Title: Compounds identified in an ethanol extract of lemon (Citrus limon) peel

Lemon peel was extracted with ethanol and analysed by reversed-phase liquid chromatography with tandem mass spectrometry in positive ion mode. Compounds were named by matching their fragment spectra to reference libraries, so the list covers only a small part of what the peel contains.

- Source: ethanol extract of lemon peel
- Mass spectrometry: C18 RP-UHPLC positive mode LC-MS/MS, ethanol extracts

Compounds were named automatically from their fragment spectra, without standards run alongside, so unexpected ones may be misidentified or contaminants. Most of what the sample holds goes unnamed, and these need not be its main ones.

- 8-Geranyloxypsoralen
- Citropten
- N-Methyltyramine
- Oxypeucedanin
- Tryptophan
- Tyrosine

Half of the named compounds are coumarins and furanocoumarins, such as citropten, oxypeucedanin and 8-geranyloxypsoralen, which are typical of the oil glands in citrus peel. N-methyltyramine is a known citrus amine, and the aromatic amino acids are common to plant tissue.